RETN (Resistin), Homo sapiens

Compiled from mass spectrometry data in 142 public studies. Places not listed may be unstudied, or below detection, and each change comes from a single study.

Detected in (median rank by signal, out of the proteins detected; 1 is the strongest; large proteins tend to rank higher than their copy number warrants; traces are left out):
* vertebra [no. 120 of 5700 (1 study)]
* dental calculus (microbial community with Homo sapiens) [no. 18 of 93 (5 studies, 15 to 30)]
* pelvis [no. 140 of 5400 (1 study)]
* dental calculus [no. 13 of 40 (3 studies, 13 to 20)]
* blood neutrophils [no. 130 of 3500 (10 studies, middle half 71 to 240)]
* skull [no. 150 of 4200 (2 studies, 120 to 180)]
* vertebra bone marrow [no. 260 of 5400 (1 study)]
* white blood cells [no. 170 of 2100 (2 studies, 120 to 220)]
* amniotic fluid [no. 200 of 1800 (1 study)]
* pelvis bone marrow [no. 360 of 5500 (1 study)]
* gingival crevicular fluid [no. 150 of 880 (1 study)]
* leukocytes [no. 150 of 880 (1 study)]
* SIG-M5 cells [no. 410 of 5800 (1 study)]
* low-density neutrophils [no. 310 of 3200 (1 study)]
* neutrophils [no. 360 of 3000 (4 studies, 130 to 1300)]
* mobilized peripheral blood CD34+ cells [no. 640 of 8300 (1 study)]
* urine [no. 330 of 1700 (8 studies, middle half 230 to 400)]
* thrombus [no. 420 of 2300 (1 study)]
* sputum [no. 370 of 1800 (2 studies, 140 to 600)]
* saliva (microbial community with Homo sapiens) [no. 320 of 1200 (2 studies, 110 to 540)]
* kidney stone [no. 210 of 400 (1 study)]
* uterine fluid [no. 580 of 2400 (1 study)]
* dental plaque (microbial community with Homo sapiens) [no. 590 of 2500 (1 study)]
* skull bone marrow [no. 830 of 4300 (1 study)]
* cervix [no. 280 of 460 (1 study)]
* drain fluid [no. 500 of 1500 (1 study)]
* saliva [no. 380 of 820 (7 studies, 190 to 630)]
* feces [no. 330 of 610 (1 study)]
* surgical drain fluid [no. 560 of 1700 (1 study)]
* bronchoalveolar lavage fluid [no. 660 of 2000 (3 studies, 210 to 1200)]
* wound fluid [no. 410 of 750 (1 study)]
* NB4 cells [no. 1100 of 4900 (2 studies, 98 to 2000)]
* nasal secretions [no. 560 of 1400 (1 study)]
* myocardium [no. 1200 of 6000 (1 study)]
* kidney [no. 1100 of 4600 (2 studies, 590 to 1600)]
* sonicate fluid [no. 610 of 1000 (1 study)]
* intervertebral disc [no. 730 of 1400 (1 study)]
* colorectal tumor [no. 1700 of 6100 (3 studies, 1600 to 4200)]
* umbilical cord blood [no. 1000 of 2200 (1 study)]
* right atrial appendage [no. 1400 of 3900 (1 study)]
* intervertebral disc (Homo sapiens with Mycobacterium tuberculosis) [no. 920 of 1400 (1 study)]
* MOLT-16 cells [no. 1500 of 3400 (1 study)]
* skin [no. 1600 of 3400 (2 studies, 1300 to 2000)]
* left ventricle myocardium [no. 1500 of 2800 (1 study)]
* monocytes [no. 1800 of 3900 (1 study)]
* rectal cancer [no. 2000 of 4000 (1 study)]
* melanoma [no. 2200 of 4800 (1 study)]
* liver metastasis [no. 2800 of 7000 (1 study)]
* U937 cells [no. 2200 of 4600 (4 studies, 1100 to 3200)]
* meninges [no. 1900 of 3100 (1 study)]
* lung [no. 3200 of 8800 (3 studies, 1800 to 4000)]
* PL-21 cells [no. 2600 of 5700 (1 study)]
* interventricular septum [no. 2500 of 5400 (1 study)]
* colon [no. 2700 of 5800 (2 studies, 1600 to 3700)]
* peripheral blood mononuclear cells [no. 2900 of 6600 (1 study)]
* left ventricle [no. 2500 of 5000 (3 studies, 1900 to 3200)]
* heart [no. 2300 of 4300 (2 studies, 1900 to 2800)]
* feces (microbial community with Homo sapiens) [no. 2000 of 3000 (1 study)]
* U1 cells (Homo sapiens with Human immunodeficiency virus 1) [no. 2900 of 6400 (1 study)]
* MUTZ-3 cells [no. 2300 of 4200 (1 study)]
* head and neck squamous cell carcinoma tumor [no. 3700 of 9200 (1 study)]
* bone marrow plasma cells [no. 2700 of 4900 (2 studies, 2600 to 2800)]
* heart left ventricle [no. 3000 of 5600 (2 studies, 1900 to 4200)]
* liver [no. 3000 of 5400 (6 studies, 1100 to 4200)]
* municipal wastewater influent (microbial community with Homo sapiens) [no. 4100 of 9000 (1 study)]
* right atrium [no. 3100 of 5200 (2 studies, 2700 to 3600)]
* lung tumor [no. 3600 of 6800 (2 studies, 3100 to 4000)]
* microglia [no. 3700 of 7200 (1 study)]
* left atrium [no. 3500 of 5300 (1 study)]
* pancreatic tumor [no. 4500 of 8200 (2 studies, 3800 to 5300)]
* craniopharyngioma [no. 3700 of 5300 (1 study)]
* kidney cortex [no. 4100 of 6200 (1 study)]
* Jurkat cells [no. 5100 of 7500 (1 study)]

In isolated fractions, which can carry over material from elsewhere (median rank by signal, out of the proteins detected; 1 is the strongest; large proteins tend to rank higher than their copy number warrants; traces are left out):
* neutrophils, neutrophil extracellular traps [no. 26 of 640 (1 study)]
* dental calculus, insoluble fraction (microbial community with Homo sapiens) [no. 20 of 290 (1 study)]
* saliva, extracellular vesicles [no. 76 of 660 (3 studies, 65 to 110)]
* urine, extracellular vesicles [no. 150 of 1100 (5 studies, 11 to 310)]
* salivary pellicle, 3-min pellicle [no. 110 of 440 (1 study)]
* bone marrow, extracellular vesicles [no. 160 of 950 (1 study)]
* lung, insoluble fraction [no. 210 of 1400 (1 study)]
* A3.01 cells, extracellular vesicles [no. 190 of 770 (1 study)]
* appendix, lysosome-enriched fraction [no. 330 of 2100 (1 study)]
* blood plasma, depleted of abundant proteins [no. 540 of 2200 (1 study)]

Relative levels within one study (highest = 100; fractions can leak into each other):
* Kupffer cells 100
* SIG-M5 cells 100, NB4 cells 13, U-937 cells 11, PL-21 cells 8, down to ML-2 cells 1
* MOLT-16 cells 100, MOLT-17 cells 95, P12-ICHIKAWA cells 55, COG-LL-332h cells 33, down to TMD5 cells 2

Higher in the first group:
* albumin-depleted amniotic fluid from pregnant women | about 31-33 weeks vs about 20 weeks of gestation | 1.8× (n=7)
* human iPSC-derived microglia-like cells | 1000 nM PTN vs untreated | 1.5× (n=4)
* RIPA-soluble protein fraction of human liver tissue | severe alcohol-related hepatitis vs healthy liver | 12× (n=11)
* RIPA-soluble protein fraction of human liver tissue | severe alcohol-related hepatitis vs alcohol-related cirrhosis | 12× (n=12)
* skin biopsies of human volunteers | skin incision vs contralateral non-incised skin | 4.6× (n=21)
* full-thickness skin biopsies from leg wounds of healthy older adults | 2 days after wounding vs 1 day after wounding | 5.3× (n=14)
* full-thickness skin biopsies from leg wounds of healthy older adults | 7 days after wounding vs 1 day after wounding | 2.5× (n=14)
* sonicate fluid from arthroplasty components removed at revision surgery from people | periprosthetic joint infection vs non-infectious arthroplasty failure | 4.3× (n=24)
* human U1 promonocytic cells latently infected with HIV-1 | DON vs untreated | 2.2× (n=3)

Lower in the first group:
* adrenal gland tissue from children | adrenocortical tumour vs normal adrenal tissue | 2.3× (n=32)
* human HL-60 clone 15 cells | sodium butyrate plus IL-5 (5 days) vs undifferentiated | 2.2× (n=4)
* neutrophil extracellular traps released by human blood neutrophils | PAR2 agonist AC 264613 (100 µM, 3 h) vs untreated | 3.2× (n=3)
* formalin-fixed paraffin-embedded soft tissue sarcoma tumours from patients | synovial sarcoma vs undifferentiated pleomorphic sarcoma | 1.6× (n=8)
* sputum of adults and adolescents | primary ciliary dyskinesia vs cystic fibrosis before therapy | 2.5× (n=29)
* sputum of people with cystic fibrosis | ELX/TEZ/IVA treatment vs baseline before treatment | 2× (n=23)
* postoperative abdominal drain fluid from patients after pancreatic surgery | postoperative leakage vs no leakage, day 1 after surgery | 1.8× (n=14)
* human U1 promonocytic cells latently infected with HIV-1 | prostratin vs untreated | 1.8× (n=3)
* culture supernatant of human U937 cells | TNF plus Smac mimetic plus IDN-6556 (7 h) vs untreated | 7.4× (n=4)
* culture supernatant of human U937 cells | IDN-6556 added to TNF plus Smac mimetic (7 h) | 4.6× (n=4)

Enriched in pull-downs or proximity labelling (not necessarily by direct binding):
* streptavidin pull-downs from human NB4 promyelocytic leukemia cells differentiated with ATRA for 7 days | BirA-KINDLIN3 vs wild type, both without added biotin | 2.4× (n=3)

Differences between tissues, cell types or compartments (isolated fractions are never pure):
* Homo sapiens | low-density vs normal-density neutrophils, both from G-CSF-treated donors | 5.6× lower (n=6)